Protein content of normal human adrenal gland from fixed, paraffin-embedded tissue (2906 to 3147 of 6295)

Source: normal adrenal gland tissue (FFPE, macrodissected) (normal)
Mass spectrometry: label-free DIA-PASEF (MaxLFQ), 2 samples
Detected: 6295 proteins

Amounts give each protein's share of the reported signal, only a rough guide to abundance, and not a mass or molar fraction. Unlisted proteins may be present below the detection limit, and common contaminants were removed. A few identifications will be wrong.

Integrin alpha-7 (ITGA7) [Q13683]: 54 ppm; Zinc finger SWIM domain-containing protein 8 (ZSWIM8) [A7E2V4]: 54 ppm; WD repeat-containing protein 82 (WDR82) [Q6UXN9]: 54 ppm; Malignant T-cell-amplified sequence 1 (MCTS1) [Q9ULC4]: 54 ppm; PDZ and LIM domain protein 3 (PDLIM3) [Q53GG5]: 54 ppm; Small acidic protein (SMAP) [O00193]: 53 ppm; Zinc-alpha-2-glycoprotein (AZGP1) [P25311]: 53 ppm; Mitochondrial glutamate carrier 1 (SLC25A22) [Q9H936]: 53 ppm; Charged multivesicular body protein 7 (CHMP7) [Q8WUX9]: 53 ppm; Nuclear pore complex protein Nup133 (NUP133) [Q8WUM0]: 53 ppm; Tropomodulin-3 (TMOD3) [Q9NYL9]: 53 ppm; Ras-related protein Rab-4B (RAB4B) [P61018]: 53 ppm; Phosphatidylserine lipase ABHD16A (ABHD16A) [O95870]: 53 ppm; Poly(A) RNA polymerase, mitochondrial (MTPAP) [Q9NVV4]: 53 ppm.
U3 small nucleolar ribonucleoprotein protein IMP4 (IMP4) [Q96G21]: 53 ppm; D-aminoacyl-tRNA deacylase 1 (DTD1) [Q8TEA8]: 53 ppm; ERO1-like protein alpha (ERO1A) [Q96HE7]: 53 ppm; Phosphatidylinositol 5-phosphate 4-kinase type-2 gamma (PIP4K2C) [Q8TBX8]: 53 ppm; L-fucose kinase (FCSK) [Q8N0W3]: 53 ppm; ATPase family AAA domain-containing protein 3B (ATAD3B) [Q5T9A4]: 53 ppm; Mitochondrial calcium uniporter regulator 1 (MCUR1) [Q96AQ8]: 53 ppm; Phospholipid phosphatase 3 (PLPP3) [O14495]: 53 ppm; Cotranscriptional regulator ARB2A (ARB2A) [Q8WUF8]: 53 ppm; Dedicator of cytokinesis protein 4 (DOCK4) [Q8N1I0]: 53 ppm; Galectin-8 (LGALS8) [O00214]: 53 ppm; Protein canopy homolog 3 (CNPY3) [Q9BT09]: 53 ppm; Signal transducing adapter molecule 1 (STAM) [Q92783]: 53 ppm; ATP-dependent zinc metalloprotease YME1L1 (YME1L1) [Q96TA2]: 53 ppm.
DCN1-like protein 1 (DCUN1D1) [Q96GG9]: 53 ppm; PDZ domain-containing protein 8 (PDZD8) [Q8NEN9]: 53 ppm; COP9 signalosome complex subunit 3 (COPS3) [Q9UNS2]: 53 ppm; Ceramide transfer protein (CERT1) [Q9Y5P4]: 53 ppm; Protein Red (IK) [Q13123]: 53 ppm; Sulfhydryl oxidase 1 (QSOX1) [O00391]: 53 ppm; Eukaryotic translation initiation factor 2A (EIF2A) [Q9BY44]: 52 ppm; Cingulin-like protein 1 (CGNL1) [Q0VF96]: 52 ppm; DNA repair protein RAD50 (RAD50) [Q92878]: 52 ppm; Signal transducer and activator of transcription 5B (STAT5B) [P51692]: 52 ppm; Nucleoporin SEH1 (SEH1L) [Q96EE3]: 52 ppm; Serine/threonine-protein kinase PAK 2 (PAK2) [Q13177]: 52 ppm; Sorting nexin-17 (SNX17) [Q15036]: 52 ppm; Lysine-specific demethylase 3B (KDM3B) [Q7LBC6]: 52 ppm.
Dynactin subunit 3 (DCTN3) [O75935]: 52 ppm, found in 1 of 2; Lactotransferrin (LTF) [P02788]: 52 ppm; Tetratricopeptide repeat protein 1 (TTC1) [Q99614]: 52 ppm; KH domain-containing RNA-binding protein QKI (QKI) [Q96PU8]: 52 ppm; RNA binding protein fox-1 homolog 2 (RBFOX2) [O43251]: 52 ppm; Enhancer of rudimentary homolog (ERH) [P84090]: 52 ppm; Trafficking protein particle complex subunit 4 (TRAPPC4) [Q9Y296]: 52 ppm; ADP-ribose pyrophosphatase, mitochondrial (NUDT9) [Q9BW91]: 52 ppm; Insulin receptor substrate 2 (IRS2) [Q9Y4H2]: 52 ppm; Deoxyribonuclease TATDN3 (TATDN3) [Q17R31]: 52 ppm; Diacylglycerol lipase-beta (DAGLB) [Q8NCG7]: 52 ppm; Disks large homolog 1 (DLG1) [Q12959]: 52 ppm; Ran-specific GTPase-activating protein (RANBP1) [P43487]: 52 ppm; Mitotic checkpoint protein BUB3 (BUB3) [O43684]: 52 ppm.
Integrin beta-2 (ITGB2) [P05107]: 52 ppm; Centrosomal protein of 162 kDa (CEP162) [Q5TB80]: 52 ppm; Vacuolar protein-sorting-associated protein 36 (VPS36) [Q86VN1]: 52 ppm; Vitamin K-dependent protein S (PROS1) [P07225]: 52 ppm; Alpha-ketoglutarate-dependent dioxygenase FTO (FTO) [Q9C0B1]: 52 ppm; Complement factor D (CFD) [P00746]: 52 ppm; Leukocyte-associated immunoglobulin-like receptor 1 (LAIR1) [Q6GTX8]: 52 ppm; Ubiquitin conjugation factor E4 A (UBE4A) [Q14139]: 52 ppm; Optic atrophy 3 protein (OPA3) [Q9H6K4]: 52 ppm; Inositol 1,4,5-trisphosphate-gated calcium channel ITPR1 (ITPR1) [Q14643]: 52 ppm; Protein diaphanous homolog 1 (DIAPH1) [O60610]: 52 ppm; Cleavage stimulation factor subunit 1 (CSTF1) [Q05048]: 52 ppm; Rab3 GTPase-activating protein non-catalytic subunit (RAB3GAP2) [Q9H2M9]: 52 ppm; DNA polymerase subunit gamma-1 (POLG) [P54098]: 52 ppm.
Microtubule-associated protein tau (MAPT) [P10636]: 52 ppm; U4/U6 small nuclear ribonucleoprotein Prp4 (PRPF4) [O43172]: 52 ppm; Mitochondrial fission regulator 1-like (MTFR1L) [Q9H019]: 52 ppm; Switch-associated protein 70 (SWAP70) [Q9UH65]: 52 ppm; Receptor-type tyrosine-protein phosphatase gamma (PTPRG) [P23470]: 52 ppm; Threonine synthase-like 1 (THNSL1) [Q8IYQ7]: 51 ppm; TRAF2 and NCK-interacting protein kinase (TNIK) [Q9UKE5]: 51 ppm; Superkiller complex protein 3 (SKIC3) [Q6PGP7]: 51 ppm; Ankyrin repeat and LEM domain-containing protein 2 (ANKLE2) [Q86XL3]: 51 ppm; Lysophosphatidylcholine acyltransferase 2 (LPCAT2) [Q7L5N7]: 51 ppm; Heat shock 70 kDa protein 1-like (HSPA1L) [P34931]: 51 ppm; Procollagen-lysine,2-oxoglutarate 5-dioxygenase 1 (PLOD1) [Q02809]: 51 ppm; LIM and calponin homology domains-containing protein 1 (LIMCH1) [Q9UPQ0]: 51 ppm; Brain acid soluble protein 1 (BASP1) [P80723]: 51 ppm.
V-type proton ATPase subunit C 1 (ATP6V1C1) [P21283]: 51 ppm; Poliovirus receptor (PVR) [P15151]: 51 ppm; Activated RNA polymerase II transcriptional coactivator p15 (SUB1) [P53999]: 51 ppm; DNA mismatch repair protein Msh6 (MSH6) [P52701]: 51 ppm; Solute carrier family 12 member 4 (SLC12A4) [Q9UP95]: 51 ppm; Cyclin-dependent kinase 6 (CDK6) [Q00534]: 51 ppm; Supervillin (SVIL) [O95425]: 51 ppm; Translation initiation factor IF-2, mitochondrial (MTIF2) [P46199]: 51 ppm; L-aminoadipate-semialdehyde dehydrogenase-phosphopantetheinyl transferase (AASDHPPT) [Q9NRN7]: 51 ppm; Bis(5'-nucleosyl)-tetraphosphatase [asymmetrical] (NUDT2) [P50583]: 51 ppm; Myeloid leukemia factor 2 (MLF2) [Q15773]: 51 ppm; Adenylate kinase 4, mitochondrial (AK4) [P27144]: 51 ppm; Adenylate cyclase type 6 (ADCY6) [O43306]: 51 ppm; Uncharacterized protein C11orf98 (C11orf98) [E9PRG8]: 51 ppm.
Ergosterol biosynthetic protein 28 homolog (ERG28) [Q9UKR5]: 51 ppm; Myocardin-related transcription factor B (MRTFB) [Q9ULH7]: 51 ppm; Protein MIX23 (MIX23) [Q4VC31]: 51 ppm; Complement C1r subcomponent (C1R) [P00736]: 51 ppm; rRNA methyltransferase 3, mitochondrial (MRM3) [Q9HC36]: 51 ppm; Vam6/Vps39-like protein (VPS39) [Q96JC1]: 51 ppm; CAAX prenyl protease 1 homolog (ZMPSTE24) [O75844]: 51 ppm; Myotubularin-related protein 5 (SBF1) [O95248]: 51 ppm; PHD finger protein 3 (PHF3) [Q92576]: 51 ppm; DGAT1/2-independent enzyme synthesizing storage lipids (TMEM68) [Q96MH6]: 51 ppm; Splicing factor 3A subunit 1 (SF3A1) [Q15459]: 51 ppm; Exocyst complex component 3 (EXOC3) [O60645]: 50 ppm; ATP synthase subunit s, mitochondrial (DMAC2L) [Q99766]: 50 ppm; Golgi phosphoprotein 3-like (GOLPH3L) [Q9H4A5]: 50 ppm.
Centrosome-associated protein CEP250 (CEP250) [Q9BV73]: 50 ppm; Putative heat shock protein HSP 90-alpha A4 (HSP90AA4P) [Q58FG1]: 50 ppm; Tight junction protein 2 (TJP2) [Q9UDY2]: 50 ppm; E3 ubiquitin-protein ligase BRE1A (RNF20) [Q5VTR2]: 50 ppm; NADH dehydrogenase [ubiquinone] 1 alpha subcomplex subunit 2 (NDUFA2) [O43678]: 50 ppm; Synaptosomal-associated protein 29 (SNAP29) [O95721]: 50 ppm; ADP-dependent glucokinase (ADPGK) [Q9BRR6]: 50 ppm; Golgi-resident adenosine 3',5'-bisphosphate 3'-phosphatase (BPNT2) [Q9NX62]: 50 ppm; ATP synthase mitochondrial F1 complex assembly factor 2 (ATPAF2) [Q8N5M1]: 50 ppm; Synaptogyrin-2 (SYNGR2) [O43760]: 50 ppm; Dihydropyrimidine dehydrogenase [NADP(+)] (DPYD) [Q12882]: 50 ppm; Large ribosomal subunit protein mL37 (MRPL37) [Q9BZE1]: 50 ppm; Synapsin-1 (SYN1) [P17600]: 50 ppm; Transmembrane emp24 domain-containing protein 5 (TMED5) [Q9Y3A6]: 50 ppm.
Syntaxin-17 (STX17) [P56962]: 50 ppm; Leucine-rich alpha-2-glycoprotein (LRG1) [P02750]: 50 ppm; Serine/threonine-protein kinase N1 (PKN1) [Q16512]: 50 ppm; Succinate dehydrogenase cytochrome b560 subunit, mitochondrial (SDHC) [Q99643]: 50 ppm; Large ribosomal subunit protein mL41 (MRPL41) [Q8IXM3]: 50 ppm; ATP-dependent RNA helicase DDX50 (DDX50) [Q9BQ39]: 50 ppm; Peptidyl-prolyl cis-trans isomerase G (PPIG) [Q13427]: 50 ppm; Bis(5'-adenosyl)-triphosphatase ENPP4 (ENPP4) [Q9Y6X5]: 50 ppm; Pleckstrin homology domain-containing family O member 2 (PLEKHO2) [Q8TD55]: 50 ppm; Zinc finger protein 24 (ZNF24) [P17028]: 50 ppm; NBAS subunit of NRZ tethering complex (NBAS) [A2RRP1]: 50 ppm; Protein NOXP20 (FAM114A1) [Q8IWE2]: 50 ppm; Neuropilin-2 (NRP2) [O60462]: 50 ppm; Pleckstrin homology domain-containing family A member 5 (PLEKHA5) [Q9HAU0]: 50 ppm.
B-cell receptor-associated protein 29 (BCAP29) [Q9UHQ4]: 50 ppm; Biotinidase (BTD) [P43251]: 50 ppm; Glutaminyl-peptide cyclotransferase-like protein (QPCTL) [Q9NXS2]: 50 ppm; Protein O-glucosyltransferase 3 (POGLUT3) [Q7Z4H8]: 50 ppm; Cilia- and flagella-associated protein 99 (CFAP99) [D6REC4]: 50 ppm; Nondiscriminating glutamyl-tRNA synthetase EARS2, mitochondrial (EARS2) [Q5JPH6]: 50 ppm; Large ribosomal subunit protein P2 (RPLP2) [P05387]: 50 ppm, found in 1 of 2; Peroxidasin homolog (PXDN) [Q92626]: 50 ppm; Ataxin-2-like protein (ATXN2L) [Q8WWM7]: 50 ppm; Protein FAM3C (FAM3C) [Q92520]: 50 ppm; Transcriptional repressor CTCF (CTCF) [P49711]: 50 ppm; Neuronal cell adhesion molecule (NRCAM) [Q92823]: 50 ppm; UV excision repair protein RAD23 homolog B (RAD23B) [P54727]: 50 ppm; SR-related and CTD-associated factor 4 (SCAF4) [O95104]: 50 ppm.
Zinc finger protein PLAG1 (PLAG1) [Q6DJT9]: 50 ppm; Ketosamine-3-kinase (FN3KRP) [Q9HA64]: 50 ppm; GATOR2 complex protein WDR59 (WDR59) [Q6PJI9]: 50 ppm; Cullin-associated NEDD8-dissociated protein 2 (CAND2) [O75155]: 50 ppm; DnaJ homolog subfamily C member 7 (DNAJC7) [Q99615]: 50 ppm; UDP-N-acetylhexosamine pyrophosphorylase-like protein 1 (UAP1L1) [Q3KQV9]: 50 ppm; Myotrophin (MTPN) [P58546]: 50 ppm; Cytochrome P450 7B1 (CYP7B1) [O75881]: 50 ppm; WD repeat-containing protein 48 (WDR48) [Q8TAF3]: 50 ppm; Non-structural maintenance of chromosomes element 1 homolog (NSMCE1) [Q8WV22]: 50 ppm; CXXC motif containing zinc binding protein (CZIB) [Q9NWV4]: 50 ppm; rRNA methyltransferase 1, mitochondrial (MRM1) [Q6IN84]: 50 ppm; Optineurin (OPTN) [Q96CV9]: 49 ppm; COP9 signalosome complex subunit 8 (COPS8) [Q99627]: 49 ppm.
Protein MEMO1 (MEMO1) [Q9Y316]: 49 ppm; Choline-phosphate cytidylyltransferase A (PCYT1A) [P49585]: 49 ppm; Ribonucleoside-diphosphate reductase subunit M2 B (RRM2B) [Q7LG56]: 49 ppm; Golgin subfamily A member 2 (GOLGA2) [Q08379]: 49 ppm; PHD finger protein 6 (PHF6) [Q8IWS0]: 49 ppm; Elongator complex protein 6 (ELP6) [Q0PNE2]: 49 ppm; Protein FAM114A2 (FAM114A2) [Q9NRY5]: 49 ppm; Serine palmitoyltransferase 2 (SPTLC2) [O15270]: 49 ppm; Myristoylated alanine-rich C-kinase substrate (MARCKS) [P29966]: 49 ppm; Activating signal cointegrator 1 complex subunit 3 (ASCC3) [Q8N3C0]: 49 ppm; Large ribosomal subunit protein uL22m (MRPL22) [Q9NWU5]: 49 ppm; Mitochondrial enolase superfamily member 1 (ENOSF1) [Q7L5Y1]: 49 ppm; Rootletin (CROCC) [Q5TZA2]: 49 ppm; Ras-related protein Rab-8A (RAB8A) [P61006]: 49 ppm.
Fatty acid-binding protein, heart (FABP3) [P05413]: 49 ppm; Phosphoglycerate kinase 2 (PGK2) [P07205]: 49 ppm; Elongator complex protein 1 (ELP1) [O95163]: 49 ppm; Nuclear pore glycoprotein p62 (NUP62) [P37198]: 49 ppm; Biogenesis of lysosome-related organelles complex 1 subunit 5 (BLOC1S5) [Q8TDH9]: 49 ppm; High affinity immunoglobulin epsilon receptor subunit gamma (FCER1G) [P30273]: 49 ppm; Factor VII-activating protease (HABP2) [Q14520]: 49 ppm; Zinc finger CCCH-type antiviral protein 1-like (ZC3HAV1L) [Q96H79]: 49 ppm; Choline transporter-like protein 2 (SLC44A2) [Q8IWA5]: 49 ppm; cAMP-dependent protein kinase type I-beta regulatory subunit (PRKAR1B) [P31321]: 49 ppm; AP-1 complex subunit sigma-1A (AP1S1) [P61966]: 49 ppm; Sodium/hydrogen exchanger 1 (SLC9A1) [P19634]: 49 ppm; Ankycorbin (RAI14) [Q9P0K7]: 49 ppm; Synaptogyrin-3 (SYNGR3) [O43761]: 49 ppm.
Thimet oligopeptidase (THOP1) [P52888]: 49 ppm; Reticulon-2 (RTN2) [O75298]: 49 ppm, found in 1 of 2; MICOS complex subunit MIC26 (APOO) [Q9BUR5]: 49 ppm, found in 1 of 2; WD repeat-containing protein 18 (WDR18) [Q9BV38]: 49 ppm; Methionine-R-sulfoxide reductase B3 (MSRB3) [Q8IXL7]: 49 ppm; Geranylgeranyl transferase type-2 subunit alpha (RABGGTA) [Q92696]: 48 ppm; Threonine--tRNA ligase, mitochondrial (TARS2) [Q9BW92]: 48 ppm; Protein S100-A13 (S100A13) [Q99584]: 48 ppm; Acireductone dioxygenase (ADI1) [Q9BV57]: 48 ppm; Arpin (ARPIN) [Q7Z6K5]: 48 ppm; Cysteine-rich protein 1 (CRIP1) [P50238]: 48 ppm; MAGUK p55 subfamily member 7 (MPP7) [Q5T2T1]: 48 ppm; E3 ubiquitin-protein ligase MYCBP2 (MYCBP2) [O75592]: 48 ppm; Glycerophosphodiester phosphodiesterase 1 (GDE1) [Q9NZC3]: 48 ppm.
Acetyl-coenzyme A synthetase 2-like, mitochondrial (ACSS1) [Q9NUB1]: 48 ppm; EGF-containing fibulin-like extracellular matrix protein 1 (EFEMP1) [Q12805]: 48 ppm; Receptor-type tyrosine-protein phosphatase epsilon (PTPRE) [P23469]: 48 ppm; Beta-1,4-glucuronyltransferase 1 (B4GAT1) [O43505]: 48 ppm; Dystonin (DST) [Q03001]: 48 ppm; DNA mismatch repair protein Msh2 (MSH2) [P43246]: 48 ppm; Protein SON (SON) [P18583]: 48 ppm; Protein BRICK1 (BRK1) [Q8WUW1]: 48 ppm; Ribosome production factor 2 homolog (RPF2) [Q9H7B2]: 48 ppm; H(+)/Cl(-) exchange transporter 3 (CLCN3) [P51790]: 48 ppm; Endoplasmic reticulum resident protein 44 (ERP44) [Q9BS26]: 48 ppm; Periphilin-1 (PPHLN1) [Q8NEY8]: 48 ppm; Calpastatin (CAST) [P20810]: 48 ppm; Leucyl-cystinyl aminopeptidase (LNPEP) [Q9UIQ6]: 48 ppm.
GPI ethanolamine phosphate transferase 3, catalytic subunit (PIGO) [Q8TEQ8]: 48 ppm; Inosine triphosphate pyrophosphatase (ITPA) [Q9BY32]: 48 ppm; Calcium-independent phospholipase A2-gamma (PNPLA8) [Q9NP80]: 48 ppm; Peroxisomal carnitine O-octanoyltransferase (CROT) [Q9UKG9]: 48 ppm; La-related protein 7 (LARP7) [Q4G0J3]: 48 ppm; Sterol regulatory element-binding protein cleavage-activating protein (SCAP) [Q12770]: 48 ppm; RNA polymerase II-associated factor 1 homolog (PAF1) [Q8N7H5]: 48 ppm; Translin-associated protein X (TSNAX) [Q99598]: 48 ppm; YLP motif-containing protein 1 (YLPM1) [P49750]: 48 ppm; Protein transport protein Sec24A (SEC24A) [O95486]: 48 ppm; Septin-10 (SEPTIN10) [Q9P0V9]: 48 ppm; Epidermal growth factor receptor kinase substrate 8 (EPS8) [Q12929]: 48 ppm; Ubiquitin-like modifier-activating enzyme ATG7 (ATG7) [O95352]: 48 ppm; DBIRD complex subunit ZNF326 (ZNF326) [Q5BKZ1]: 48 ppm.
Voltage-gated hydrogen channel 1 (HVCN1) [Q96D96]: 47 ppm, found in 1 of 2; Core histone macro-H2A.2 (MACROH2A2) [Q9P0M6]: 47 ppm; SUMO-activating enzyme subunit 1 (SAE1) [Q9UBE0]: 47 ppm; Integrin alpha-M (ITGAM) [P11215]: 47 ppm.